# Gallus gallus EXTL2 (Glyco_transf_64 domain-containing protein)

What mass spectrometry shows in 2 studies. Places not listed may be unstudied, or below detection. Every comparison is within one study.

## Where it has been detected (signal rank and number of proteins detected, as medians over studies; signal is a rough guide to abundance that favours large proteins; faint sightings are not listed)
- blood plasma [#180 of 660 (1 study)]

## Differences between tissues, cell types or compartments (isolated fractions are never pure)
- migrasomes (collagen) vs cell body [Gallus gallus embryo cells]: 3.4x higher (n=3)
- migrasomes (trypsin) vs cell body [Gallus gallus embryo cells]: 3x higher (n=2)